Title: Silica nanoparticle exposure versus mock in whole adult Caenorhabditis elegans GABAergic reporter worms [1-352 of 705]

Adult C. elegans hermaphrodites carrying an unc-47 promoter GFP reporter for GABAergic neurons were kept in liquid culture with E. coli OP50 and FUdR to keep them age-synchronized. From day 1 of adulthood they received either 200 µg/mL silica nanoparticles or water, and whole worms were collected on day 4. Silica nanoparticles are an environmental pollutant, released for example from tire wear, and in this model they lead to loss of GABAergic D-type motor neurons and to movement defects.

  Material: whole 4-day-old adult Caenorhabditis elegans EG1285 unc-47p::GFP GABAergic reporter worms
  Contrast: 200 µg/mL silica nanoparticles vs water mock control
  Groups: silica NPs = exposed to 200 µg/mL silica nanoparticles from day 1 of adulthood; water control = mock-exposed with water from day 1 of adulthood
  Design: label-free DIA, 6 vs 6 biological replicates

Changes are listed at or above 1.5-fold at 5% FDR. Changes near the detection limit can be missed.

Of 3210 proteins tested, 312 were higher and 393 lower in “silica NPs” than in “water control”.

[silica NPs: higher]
Ground-like domain-containing protein (grl-16) [H2L083]: 7.9x; Glycine-rich protein (CELE_F48C1.11) [G4RU19]: 5.2x; Col_cuticle_N domain-containing protein (col-140) [Q19813]: 5.1x; Protein kinase domain-containing protein (kin-36) [A0A1I6CMA1]: 4.8x; Col_cuticle_N domain-containing protein (dpy-4) [O62432]: 4.7x; THaumatiN family (thn-2) [Q19876]: 3.9x; Cuticle collagen 19 (col-19) [P18835]: 3.9x; Ig-like domain-containing protein (oig-3) [Q9NAF4]: 3.7x; DUF19 domain-containing protein (CELE_T28A11.2) [A5HU97]: 3.7x; DUF725 domain-containing protein (CELE_E01G4.6) [G5EDV0]: 3.7x; Fatty Acid CoA Synthetase family (acs-2) [O18693]: 3.5x; CUB domain-containing protein (CELE_H34I24.2) [O76672]: 3.4x; Probable cytochrome c 2.2 (cyc-2.2) [Q23240]: 3.3x; Col_cuticle_N domain-containing protein (col-184) [I2HA94]: 3.2x; Calmodulin (CELE_F43C9.2) [A0A2K5AU04]: 3x; Endo/exonuclease/phosphatase domain-containing protein (CELE_T08B6.4) [O44527]: 3x; Patterned Expression Site (pes-8) [A0A4V0INE6]: 3x; Major sperm protein (CELE_F58E6.5) [Q20981]: 2.9x; CaLponIn-liKe proteins (clik-3) [O61848]: 2.9x; C-type lectin domain-containing protein 87 (clec-87) [Q9XVS3]: 2.9x; Pharyngeal MARGginal cell marker (marg-1) [H2KZY6]: 2.8x; Embryonic mRna (mRNA) Anterior (era-1) [O45146]: 2.8x; CRAL-TRIO domain-containing protein (CELE_F55D12.2) [C1P648]: 2.8x.
PB1 domain-containing protein (CELE_Y50D4B.1) [A0A0K3ARN9]: 2.8x; EF-hand domain-containing protein (CELE_T10H9.8) [Q1XFY4]: 2.7x; Translocation protein TolB (tag-10) [A0A131MBC3]: 2.7x; Defecation cycle abnormal dec-7 (dec-7) [P34501]: 2.7x; Muscle EXcess (mex-3) [Q95R07]: 2.7x; UPF0462 protein C4orf33 homolog (C33A12.3) [Q18357]: 2.7x; TropoNin T (tnt-4) [K8ERV5]: 2.6x; Serine Rich Adhesion Protein-like (srap-1) [A0A5S9MMB0]: 2.6x; WD_REPEATS_REGION domain-containing protein (snrp-40.1) [Q19211]: 2.6x; Uncharacterized protein (CELE_T20B5.2) [Q22600]: 2.6x; Prolyl Carboxy Peptidase like (pcp-3) [O02252]: 2.6x; DUF148 domain-containing protein (C42D4.1) [Q18577]: 2.5x; Intrinsically Disordered Protein, expressed in Pharynx (idpp-14) [Q18329]: 2.5x; Cathepsin B-like cysteine proteinase 4 (cpr-4) [P43508]: 2.5x; Regulator of Microtubule Dynamics (rmd-3) [Q17510]: 2.4x; CC domain-containing protein (CELE_Y51H7C.13) [A0A7R9SVJ0]: 2.4x; Zinc metalloproteinase nas-37 (nas-37) [Q93243]: 2.4x; Zinc finger protein lsy-27 (lsy-27) [O45526]: 2.4x; Calponin-like protein clik-2 (clik-2) [Q09936]: 2.4x; DB domain-containing protein (C49F8.3) [Q18709]: 2.4x; RNA polymerase II-associated factor 1 homolog (tag-343) [Q1XFY2]: 2.3x; Putative thiosulfate sulfurtransferase mpst-4 (mpst-4) [P91247]: 2.3x; Brix domain-containing protein (CELE_Y69A2AR.1) [H2L0R7]: 2.3x.
Troponin C, isoform 2 (tnc-2) [Q09665]: 2.3x; NOmpA Homolog (Drosophila nompA: no mechanoreceptor potential A) (noah-1) [H2KZ73]: 2.3x; C-type lectin domain-containing protein 91 (clec-91) [Q94417]: 2.3x; Calponin-homology (CH) domain-containing protein (cpn-4) [O44727]: 2.3x; Expressed conserved protein (CELE_F07A5.2) [Q19138]: 2.3x; Probable glycerol kinase (R11F4.1) [Q21944]: 2.2x; DUF148 domain-containing protein (CELE_F57H12.6) [O45097]: 2.2x; Nematode Specific Peptide family (nsph-3.2) [Q17633]: 2.2x; Uncharacterized protein B0252.5 (B0252.5) [Q10918]: 2.2x; GLTP domain-containing protein (tag-296) [A0A3P6P940]: 2.2x; Tat-binding homolog 7 (lex-1) [P54816]: 2.2x; Prolyl Carboxy Peptidase like (pcp-4) [Q9GRV9]: 2.2x; Protein Fe65 homolog (feh-1) [Q9BKZ9]: 2.2x; SHSP domain-containing protein (hsp-17) [Q20660]: 2.2x; Na/Ca eXchangers (ncx-3) [G5ECW0]: 2.2x; Intermediate filament protein ifp-1 (ifp-1) [Q09501]: 2.2x; Myosin-2 (myo-2) [P12845]: 2.2x; Myosin-1 (myo-1) [P02567]: 2.1x; HoloCentric chromosome binding Protein (hcp-2) [Q22257]: 2.1x; Conserved domain protein (C18E9.5) [Q18091]: 2.1x; Sperm Meiosis PDZ domain containing proteins (smz-1) [Q18167]: 2.1x; Thymidylate synthase (tyms-1) [Q9N588]: 2.1x; glutamine synthetase (gln-6) [O02225]: 2.1x.
Deoxyuridinetriphosphatase (dut-1) [G5EET2]: 2.1x; Intermediate filament protein ifa-1 (ifa-1) [P90901]: 2.1x; Innexin (inx-13) [O44887]: 2.1x; Immunoglobulin domain-containing protein F02G3.1 (ncam-1) [Q19128]: 2.1x; Small hydrophilic protein (CELE_F43G6.10) [Q9XVX2]: 2.1x; DUF7087 domain-containing protein (CELE_Y38C1AA.7) [Q9N431]: 2.1x; Thioredoxin domain-containing protein (CELE_R05H5.3) [Q21763]: 2.1x; 3'-5' exonuclease crn-4 (crn-4) [Q10905]: 2.1x; Intermediate filament protein ifc-1 (ifc-1) [O45168]: 2.1x; Acyl CoA DeHydrogenase (acdh-8) [Q21243]: 2.1x; EGF-like domain-containing protein (CELE_R08E3.1) [Q21850]: 2x; Intermediate filament protein ifd-1 (ifd-1) [Q86DC6]: 2x; Major sperm protein 77/79 (msp-77) [Q9TVW5]: 2x; MSP domain-containing protein (ssp-35) [Q20815]: 2x; Neprilysin-1 (nep-1) [Q18673]: 2x; Histone acetyltransferase type B catalytic subunit (hat-1) [Q21484]: 2x; Ribonuclease P protein subunit p30 (CELE_H35B03.2) [V6CJB4]: 2x; Sperm-specific class P protein 9/11 (ssp-9) [Q23058]: 2x; Galectin (lec-2) [Q20684]: 2x; glutamine synthetase (gln-5) [Q9XVU2]: 2x; Calcineurin-interacting protein 2 (cnp-2) [Q9U2D6]: 2x; C-type lectin domain-containing protein 88 (clec-88) [Q86NG3]: 2x; MYOsin heavy chain structural genes (myo-5) [Q21000]: 2x.
Nematode Specific Peptide family (nsph-4.2) [G5ECF8]: 2x; PseudoU_synth_1 domain-containing protein (pus-1) [Q9XXN0]: 2x; RRM domain-containing protein (ztf-4) [Q9TZI2]: 2x; Probable DNA replication complex GINS protein PSF2 (psf-2) [O62193]: 2x; Uncharacterized protein (CELE_K03B8.6) [Q21182]: 2x; Protein edg-1 (edg-1) [Q17436]: 2x; Endonuclease/exonuclease/phosphatase family protein (C01B10.3) [Q17543]: 2x; Uncharacterized protein (CELE_T25B2.2) [B1GRL0]: 2x; MSP domain-containing protein (msd-2) [G5EEJ7]: 2x; DUF3945 domain-containing protein (CELE_Y38E10A.17) [Q9NAJ4]: 2x; EGF-like domain-containing protein (CELE_R09H10.5) [Q21884]: 2x; SCP domain-containing protein (C04C11.1) [Q17625]: 2x; MARVEL domain-containing protein (C39H7.4) [Q18550]: 2x; IgGFc-binding protein-like (CELE_T01D3.6) [G5EDT4]: 2x; Troponin I 4 (tni-4) [O44572]: 1.9x; DUF148 domain-containing protein (CELE_ZK970.7) [Q23683]: 1.9x; Innexin-12 (inx-12) [O01634]: 1.9x; Heat shock protein Hsp-12.2 (hsp-12.2) [P34328]: 1.9x; Uncharacterized protein (C08F8.3) [Q17829]: 1.9x; SH3 domain-containing protein (CELE_F49E2.2) [A6ZJ46]: 1.9x; Sperm-specific class P protein 34 (ssp-34) [Q23246]: 1.9x; ADP/ATP translocase (ant-1.3) [G5EFU2]: 1.9x; RING-type domain-containing protein (CELE_T20F5.6) [P91482]: 1.9x.
Chromosome segregation and cytokinesis defective protein 1 (csc-1) [O45952]: 1.9x; COesterase domain-containing protein (cest-2.1) [G5EDJ7]: 1.9x; Tubulin beta-1 chain (mec-7) [P12456]: 1.9x; DNA replication licensing factor MCM3 (mcm-3) [Q9XVR7]: 1.9x; RNA helicase (sacy-1) [Q9N5K1]: 1.9x; Serrate RNA effector molecule homolog (srrt-1) [Q966L5]: 1.9x; Uncharacterized protein (C36F7.5) [Q93351]: 1.9x; Protein kinase domain-containing protein (CELE_F14B8.5) [A8WFH7]: 1.9x; SPK domain-containing protein (CELE_T07C4.3) [A0A8S4SL88]: 1.9x; Rad60-SLD domain-containing protein (CELE_T04A8.8) [Q22144]: 1.9x; Uncharacterized protein T28D9.1 (T28D9.1) [Q10020]: 1.9x; DUF148 domain-containing protein (CELE_Y47G6A.15) [Q65XX4]: 1.9x; Non-structural maintenance of chromosomes element 4 (CELE_F14H3.6) [O45367]: 1.8x; Major sperm protein 63 (msp-63) [Q21244]: 1.8x; EGF-like domain-containing protein (C49C3.4) [Q9XUF9]: 1.8x; Disks large homolog 1 (dlg-1) [G5ECY0]: 1.8x; SMK-1 domain-containing protein (smk-1) [H2KYN6]: 1.8x; Arrestin_C domain-containing protein (arrd-25) [Q17624]: 1.8x; Sulfhydryl oxidase (CELE_F35G2.1) [Q20063]: 1.8x; Intermediate filament protein ifb-2 (ifb-2) [Q19286]: 1.8x; RanBD1 domain-containing protein (CELE_Y75B8A.25) [Q9XW62]: 1.8x; Chromobox protein homolog hpl-1 (hpl-1) [G5EET5]: 1.8x; Alcohol dehydrogenase 1 (adh-1) [Q17334]: 1.8x.
Transcription-associated protein 1 (trr-1) [G5EEV2]: 1.8x; SH3 domain-containing protein (eps-8) [A0A4V0IJW4]: 1.8x; SUN domain-containing protein (suco-1) [O61794]: 1.8x; Putative phospholipase B-like 2 (F09B12.3) [O62146]: 1.8x; Uracil-DNA glycosylase (ung-1) [Q9U221]: 1.8x; SET domain-containing protein (CELE_Y77E11A.7) [H2L0E0]: 1.8x; RNA-binding protein 6 (CELE_F53B3.6) [Q20711]: 1.8x; SHSP domain-containing protein (CELE_ZK1128.7) [G5EF99]: 1.8x; Phosphate carrier protein, mitochondrial (C33F10.12) [Q18390]: 1.8x; Acetylcholine regulator unc-18 (unc-18) [P34815]: 1.8x; LIM domain family (lim-8) [Q8MNT0]: 1.8x; VWFA domain-containing protein (CELE_K06G5.1) [Q9XUT9]: 1.8x; Protein lon-8 (lon-8) [G5EGH7]: 1.8x; SHNi-TPR domain-containing protein (nasp-2) [O17687]: 1.8x; SNF chromatin remodeling Complex component (snfc-5) [Q21831]: 1.8x; Nicotinic receptor-associated protein 1 (nra-1) [Q9XUB9]: 1.8x; G2/mitotic-specific cyclin-B3 (cyb-3) [Q10654]: 1.8x; SUMO-activating enzyme subunit uba-2 (uba-2) [Q9NAN1]: 1.8x; Chondroitin proteoglycan 4 (cpg-4) [O16883]: 1.7x; Annexin (nex-3) [Q27473]: 1.7x; tRNA (guanine-N(7)-)-methyltransferase (metl-1) [Q23126]: 1.7x; Protein lgg-1 (lgg-1) [Q09490]: 1.7x; Apical junction molecule ajm-1 (ajm-1) [A0A1C3NSL9]: 1.7x.
Nuclear envelope integral membrane protein (nemp-1) [Q19293]: 1.7x; J domain-containing protein (dnj-23) [Q22751]: 1.7x; HMG box domain-containing protein (B0238.11) [O16487]: 1.7x; Acetyl-CoA hydrolase (acer-1) [Q18599]: 1.7x; Intermediate filament protein ifd-2 (ifd-2) [Q19782]: 1.7x; Heterogeneous nuclear ribonucleoprotein A1 (hrpa-1) [Q22037]: 1.7x; Ribonucleoside-diphosphate reductase large subunit (rnr-1) [Q03604]: 1.7x; Mitotic checkpoint protein bub-3 (bub-3) [Q9XWH0]: 1.7x; GRounDhog (Hedgehog-like family) (grd-14) [O02153]: 1.7x.

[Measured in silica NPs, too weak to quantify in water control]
TransThyretin-Related family domain (ttr-21) [O17776]: 6/6 replicates; Serine protease K12H4.7 (CELE_F19C7.2) [Q19589]: 6/6 replicates; Uncharacterized protein C13B9.2 (C13B9.2) [Q09235]: 6/6 replicates; Uncharacterized protein T19C3.2 (T19C3.2) [Q10008]: 5/6 replicates; Col_cuticle_N domain-containing protein (col-118) [A5JYR8]: 6/6 replicates; VWFA domain-containing protein (C18H7.1) [Q9GZF5]: 6/6 replicates; GTP 3',8-cyclase (CELE_F49H6.5) [A0A0K3AVJ9]: 6/6 replicates; Cuticle collagen bli-1 (bli-1) [Q09457]: 5/6 replicates; AcidPPc domain-containing protein (plpr-1) [Q22250]: 6/6 replicates; Alpha-tubulin N-acetyltransferase 1 (mec-17) [O45100]: 5/6 replicates.

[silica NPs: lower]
B30.2/SPRY domain-containing protein (CELE_F45D11.14) [G5EFS5]: 6.9x; Protein Up-regulated in Daf-2(Gf) (pud-2.1) [G5EBF3]: 6x; YTH domain-containing protein (C15C6.3) [Q9XVT2]: 5.9x; Delta(12) fatty acid desaturase fat-2 (fat-2) [G5EGA5]: 5.4x; SERPIN domain-containing protein (srp-2) [O17365]: 5.4x; Lysozyme-like protein 7 (lys-7) [O16202]: 5.4x; PUD1_2 domain-containing protein (pud-1.2) [G5EET8]: 5.2x; C-type LECtin (clec-265) [Q21471]: 5.1x; Peptidase A1 domain-containing protein (asp-13) [Q22972]: 5x; Homogentisate 1,2-dioxygenase (hgo-1) [Q9Y041]: 4.9x; Acetyltransf_18 domain-containing protein (CELE_ZK228.3) [O46009]: 4.8x; Peptidase A1 domain-containing protein (asp-5) [O01532]: 4.5x; ThioredoXin Domain Containing protein homolog (txdc-12.2) [Q9N5S7]: 4.4x; cystathionine gamma-lyase (cbl-1) [O02215]: 4.4x; DUF19 domain-containing protein (CELE_D1086.1) [O17726]: 4.4x; Peptidase A1 domain-containing protein (asp-2) [Q86NE0]: 4.4x.
Serine carboxypeptidase ctsa-1.2 (ctsa-1.2) [P52715]: 4.3x; Prolyl 4-hydroxylase subunit alpha-2 (phy-2) [Q20065]: 4.3x; arginine kinase (argk-1) [O45518]: 4.2x; Pept_C1 domain-containing protein (cpr-9) [Q20950]: 4.1x; Delta(9)-fatty-acid desaturase fat-5 (fat-5) [G5ED44]: 4.1x; Acyl-coenzyme A oxidase (acox-1.6) [Q93839]: 3.9x; glucuronosyltransferase (ugt-38) [H2KZP8]: 3.9x; Enoyl-CoA Hydratase (ech-7) [Q9NEZ8]: 3.9x; Vitellogenin-3 (vit-3) [Q9N4J2]: 3.8x; NAD(P)-binding protein (CELE_D1054.8) [Q18946]: 3.8x; cystathionine gamma-lyase (cth-1) [K8ESE2]: 3.6x; Vitellogenin-4 (vit-4) [P18947]: 3.6x; C-type LECtin (clec-223) [O17562]: 3.6x; Acyl CoA DeHydrogenase (acdh-1) [H2KZG6]: 3.5x; C-factor (C30G12.2) [Q09486]: 3.4x; SHSP domain-containing protein (hsp-12.3) [Q20164]: 3.4x.
Vitellogenin-1 (vit-1) [P55155]: 3.3x; FTH domain-containing protein (fbxa-72) [A0A0K3ARZ7]: 3.2x; Lysozyme-like protein 1 (lys-1) [O62415]: 3.2x; Rhodanese domain-containing protein (dhs-30) [Q65ZI3]: 3.2x; Gut-specific cysteine proteinase (cpr-1) [P25807]: 3.2x; Mammalian cell Death Associated Protein related (CELE_T28F4.5) [Q22850]: 3.2x; Aspartic protease 1 (asp-1) [G5EEI4]: 3.2x; Malate dehydrogenase (CELE_VF13D12L.3) [G5EDW8]: 3.1x; Phenylalanine-4-hydroxylase (pah-1) [P90925]: 3.1x; Probable phosphoribosylformylglycinamidine synthase (pfas-1) [Q19311]: 3x; Mitochondrial chaperone BCS1 (bcs-1) [Q20755]: 3x; DeHydrogenases, Short chain (dhs-14) [Q9N5G3]: 3x; Galectin (lec-6) [Q9N384]: 3x; Multifunctional procollagen lysine hydroxylase and glycosyltransferase (let-268) [Q20679]: 3x; Probable phytanoyl-CoA dioxygenase (ZK550.6) [O62515]: 3x; Protein dhs-3 (dhs-3) [A5JYX5]: 3x.
Dihydropyrimidinase 1 (dhp-1) [Q21773]: 3x; ARGiNase Homolog (argn-1) [A0A1X7RC97]: 2.9x; Putative serine protease K12H4.7 (K12H4.7) [P34528]: 2.9x; DAF-16/FOXO Controlled, germline Tumor affecting (dct-16) [Q9XX57]: 2.9x; UDP-glucuronosyltransferase (ugt-26) [B1Q250]: 2.9x; UPF0375 protein Y45F10C.2 (Y45F10C.2/C08F11.12) [O45941]: 2.8x; Fatty Acid/Retinol binding protein (far-8) [Q21152]: 2.8x; Acireductone dioxygenase (CELE_F42F12.4) [Q20340]: 2.8x; N-acetyltransferase domain-containing protein (CELE_F21C10.9) [Q19661]: 2.8x; HotDog ACOT-type domain-containing protein (CELE_T22B7.7) [Q23044]: 2.8x; lysozyme (ilys-5) [A0A0K3AYJ1]: 2.8x; CSD domain-containing protein (cey-1) [O62213]: 2.7x; Alpha,alpha-trehalose-phosphate synthase [UDP-forming] 2 (tps-2) [O45380]: 2.7x; Long chain fatty acid elongase 6 (elo-6) [Q20303]: 2.7x; Peroxidasin homolog pxn-1 (pxn-1) [Q1ENI8]: 2.7x; Probable multifunctional protein ADE2 (paic-1) [Q10457]: 2.7x.
Tetratricopeptide repeat protein 38 (CELE_Y54G11A.7) [Q9XW01]: 2.7x; Probable galaptin lec-8 (lec-8) [Q09610]: 2.7x; ACid Phosphatase family (acp-6) [Q9GUF2]: 2.7x; Uncharacterized protein R102.4 (R102.4) [Q21890]: 2.7x; Serine/threonine-protein kinase RIO1 (riok-1) [O44959]: 2.6x; GLOBIN domain-containing protein (glb-12) [Q09514]: 2.6x; Midasin (CELE_F55F10.1) [L8E6W9]: 2.6x; CN hydrolase domain-containing protein (upb-1) [Q19437]: 2.6x; Carboxylic ester hydrolase (cest-13) [Q8MQ23]: 2.6x; LYSozyme (lys-4) [Q20964]: 2.6x; Small ribosomal subunit protein eS25 (rps-25) [P52821]: 2.6x; Kynureninase (kynu-1) [Q18026]: 2.6x; Putative UDP-glucuronosyltransferase ugt-46 (ugt-46) [Q10941]: 2.6x; Prolyl 4-hydroxylase subunit alpha-1 (dpy-18) [Q10576]: 2.6x; Dihydroxyacetone phosphate acyltransferase (acl-7) [G5EFP8]: 2.6x; C-type lectin domain-containing protein (clec-266) [H2KZ06]: 2.6x.
BPTI/Kunitz inhibitor domain-containing protein C02F12.5 (C02F12.5) [Q11101]: 2.5x; Apyrase apy-1 (apy-1) [Q19202]: 2.5x; 60S ribosomal protein L27a (CELE_Y37E3.8) [Q9BKU5]: 2.5x; Phosphoethanolamine N-methyltransferase 2 (pmt-2) [Q22993]: 2.5x; SYM-1 protein (sym-1) [G5EFP4]: 2.5x; PAW domain-containing protein (CELE_Y50D4B.4) [A0A0K3ASH9]: 2.5x; Hydantoinase_B domain-containing protein (CELE_Y38F2AR.12) [A0A9S2]: 2.5x; Protein F37C4.5 (CELE_ZK1055.7) [O76449]: 2.5x; Enoyl-CoA Hydratase (ech-1.1) [O17612]: 2.5x; Glutathione S-Transferase (gst-27) [Q9NAB3]: 2.5x; Cystatin cpi-1 (cpi-1) [G5EDZ9]: 2.5x; Glutathione S-transferase P 10 (gst-10) [Q9N4X8]: 2.4x; GILT-like protein F37H8.5 (F37H8.5) [O17861]: 2.4x; DUF155 domain-containing protein (CELE_ZK1010.2) [G5EEZ0]: 2.4x; Glutathione S-Transferase (gst-26) [Q9NAB4]: 2.4x; CaDmium Responsive (cdr-6) [G5EET3]: 2.4x.
Phytanoyl-CoA dioxygenase domain-containing protein 1 homolog (Y105C5B.9) [Q9NAM7]: 2.4x; Nucleoside hydrolase (Y43F8C.13) [Q9XWN7]: 2.4x; Dihydropyrimidine dehydrogenase [NADP(+)] (dpyd-1) [Q18164]: 2.4x; Tryptophan 2,3-dioxygenase (tdo-2) [Q09474]: 2.4x; UDP-glucuronosyltransferase (ugt-22) [Q9U3Q6]: 2.4x; C-type lectin domain-containing protein (clec-85) [Q95XX2]: 2.4x; Gal_mutarotas_2 domain-containing protein (aagr-4) [O17352]: 2.4x; COesterase domain-containing protein (cest-25) [Q9BL43]: 2.3x; Pyridoxal phosphate-dependent transferase (C14H10.3) [B1Q254]: 2.3x; Trifunctional purine biosynthetic protein adenosine-3 (CELE_F38B6.4) [Q20143]: 2.3x; Peroxisomal Membrane Protein related (pmp-4) [O45730]: 2.3x; UDP-glucuronosyltransferase (ugt-62) [Q21603]: 2.3x; phosphoenolpyruvate carboxykinase (GTP) (pck-1) [O44906]: 2.3x; PABS domain-containing protein (spds-1) [B4E3X6]: 2.3x; MOSC domain-containing protein (CELE_F22B8.7) [O45394]: 2.3x; Protein MAK16 homolog (C16A3.6) [Q18035]: 2.3x.
Lipase_3 domain-containing protein (CELE_T21H3.1) [H2KZV5]: 2.3x; CYtochrome P450 family (cyp-25a2) [Q1HB05]: 2.3x; Acyltransferase (CELE_Y53G8B.2) [Q9N4S3]: 2.3x; Galectin (lec-12) [A0A0K3AUS0]: 2.2x; Sphingosine Phosphate Lyase (spl-3) [Q966E7]: 2.2x; Probable acyl-coenzyme A oxidase acox-1.5 (acox-1.5) [P34355]: 2.2x; xanthine dehydrogenase (xdh-1) [O17892]: 2.2x; Probable methylenetetrahydrofolate reductase (NADPH) (mthf-1) [Q17693]: 2.2x; Probable H/ACA ribonucleoprotein complex subunit 1-like protein (garr-1) [Q9TYK1]: 2.2x; Zinc metalloproteinase nas-20 (nas-20) [Q22396]: 2.2x; Galectin (lec-9) [G5EC10]: 2.2x; CALUmenin (Calcium-binding protein) homolog (calu-1) [G5EBH7]: 2.2x; Putative 6-pyruvoyl tetrahydrobiopterin synthase (ptps-1) [O02058]: 2.2x; Bifunctional purine biosynthesis protein ATIC (atic-1) [Q95QQ4]: 2.2x; Palmitoyl-protein thioesterase 1 (ppt-1) [Q20390]: 2.2x; Zinc metalloproteinase nas-11 (nas-11) [Q21432]: 2.2x.
Ribosome biogenesis protein NSA2 homolog (CELE_W09C5.1) [G5EFH0]: 2.1x; Probable 5-formyltetrahydrofolate cyclo-ligase (Y106G6E.4) [Q9XWE6]: 2.1x; CHK domain-containing protein (CELE_F58B4.5) [Q20974]: 2.1x; DeHydrogenases, Short chain (dhs-19) [Q22392]: 2.1x; Cytochrome b5 heme-binding domain-containing protein (cytb-5.1) [Q93315]: 2.1x; Ethanolamine-phosphate phospho-lyase homolog 1 (eppl-1) [P91408]: 2.1x; Myosin motor domain-containing protein (hum-8) [H2L0I7]: 2.1x; Peroxisomal Membrane Protein related (pmp-2) [Q18598]: 2.1x; ACaD (ACAD, acyl-CoA Dehydrogenase) Sequence homolog (acds-10) [O01590]: 2.1x; Peptidyl-prolyl cis-trans isomerase sig-7 (sig-7) [G5EEW6]: 2.1x; HABP4_PAI-RBP1 domain-containing protein (vig-1) [H2KYR1]: 2.1x; Microsomal triglyceride transfer protein homolog (dsc-4) [G5ECG7]: 2.1x; Putative choline-phosphate cytidylyltransferase (pcyt-1) [P49583]: 2.1x; Protein kinase C-like 2 (pkc-2) [P90980]: 2.1x; Plastocyanin-like domain-containing protein (CELE_F21D5.3) [Q19687]: 2.1x; formate--tetrahydrofolate ligase (CELE_K07E3.4) [Q21284]: 2.1x.
Transmembrane 9 superfamily member (CELE_Y41D4A.4) [Q95Y24]: 2x; Fumarylacetoacetase (fah-1) [Q94272]: 2x; Probable ADP-dependent glucokinase (C50D2.7) [Q86S40]: 2x; Deoxynucleoside triphosphate triphosphohydrolase sahd-1 (sahd-1) [Q09374]: 2x; 6-phosphogluconate dehydrogenase, decarboxylating (T25B9.9) [Q17761]: 2x; Histidine ammonia-lyase (haly-1) [Q20502]: 2x; GDP-mannose 4,6 dehydratase 1 (bre-1) [Q18801]: 2x; Very-long-chain 3-oxooacyl-coA reductase let-767 (let-767) [Q09517]: 2x; Putative protein heh-1 (heh-1) [O17271]: 2x; acetyl-CoA carboxylase (pod-2) [H2L0M0]: 2x; Probable maleylacetoacetate isomerase (gst-42) [Q18938]: 2x; Aspartic protease 3 (asp-3) [P55956]: 2x; NADPH--cytochrome P450 reductase (emb-8) [Q09590]: 2x; Brix domain-containing protein (lpd-6) [O44991]: 2x; KLOtho (Mammalian aging-associated protein) homolog (klo-1) [Q18758]: 2x; Glucosamine-6-phosphate deaminase (T03F6.3) [Q9XVJ2]: 2x.
DUF19 domain-containing protein (C39E9.8) [B3GWC9]: 2x; Acyl-coenzyme A oxidase acox-3 (acox-3) [Q20992]: 1.9x; Eukaryotic elongation factor 2 kinase (efk-1) [O01991]: 1.9x; Delta(3,5)-Delta(2,4)-dienoyl-CoA isomerase, mitochondrial (CELE_F58A6.1) [Q20959]: 1.9x; Glutathione S-Transferase (gst-13) [Q22814]: 1.9x; Gut esterase 1 (ges-1) [Q04457]: 1.9x; 5'-nucleotidase (CELE_Y10G11A.1) [Q95ZJ9]: 1.9x; Fatty acid-binding protein homolog 5 (lbp-5) [O01814]: 1.9x; Glycogen [starch] synthase (gsy-1) [Q9U2D9]: 1.9x; BTB domain-containing protein (ivns-1) [Q21854]: 1.9x; LRRCT domain-containing protein (lron-7) [A0A4V0IJI7]: 1.9x.

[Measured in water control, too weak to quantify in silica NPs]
Kynurenine 3-monooxygenase (kmo-1) [Q21795]: 6/6 replicates.

Many cuticle collagens are higher in exposed worms, including col-19, dpy-4 and col-140, and bli-1 was detected only in exposed worms. On the lower side are intestinal lysosomal proteases (asp-2, asp-5, asp-13, cpr-9), the fatty acid desaturases fat-2 and fat-5, and vitellogenins. Because whole animals were measured, some of these differences may reflect shifts in yolk load, reproduction or tissue composition rather than changes within the nervous system.